Homo sapiens Threonyl-tRNA synthetase, cytoplasmic (TARS)

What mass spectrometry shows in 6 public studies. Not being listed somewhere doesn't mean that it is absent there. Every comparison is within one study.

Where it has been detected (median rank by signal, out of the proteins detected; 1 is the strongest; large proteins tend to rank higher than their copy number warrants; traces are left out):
- NALM-6 cells | no. 240 of 8100 (1 study)
- brain microvascular endothelial cells | no. 290 of 4400 (2 studies, 290 to 300)
- ReN-derived astrocytes | no. 730 of 2300 (1 study)

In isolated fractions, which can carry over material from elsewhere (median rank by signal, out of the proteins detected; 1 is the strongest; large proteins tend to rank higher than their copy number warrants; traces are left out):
- brain microvascular endothelial cells, extracellular vesicles | no. 120 of 2900 (1 study)
- HCC4018 cells, culture medium | no. 260 of 1500 (1 study)
- NCI-H2081 cells, culture medium | no. 310 of 1400 (1 study)
- HBEC34-KT cells, culture medium | no. 400 of 1400 (1 study)

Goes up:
- pancreatic cells differentiated in vitro from human embryonic stem cell line HUES8 | day 59 duct-like organoids vs day 13 pancreatic progenitors | 1.5-fold (n=3)